# si:ch211-105d11.2 (Uncharacterized protein C18orf19 homolog A), Danio rerio [Q1MTD4]

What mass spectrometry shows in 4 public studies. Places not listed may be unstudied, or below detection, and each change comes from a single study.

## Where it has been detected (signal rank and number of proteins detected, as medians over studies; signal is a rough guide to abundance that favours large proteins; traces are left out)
  brain	#420 of 800 (1 study)
  retina	#710 of 1300 (1 study)
  PAC2 cells	#2600 of 6400 (1 study)
  larval trunk	#4000 of 6800 (1 study)

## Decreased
  zebrafish PAC2 embryonic cell line cultured cells | day 28 (late stationary phase) vs day 4 (early exponential phase) | 1.5× (n=3)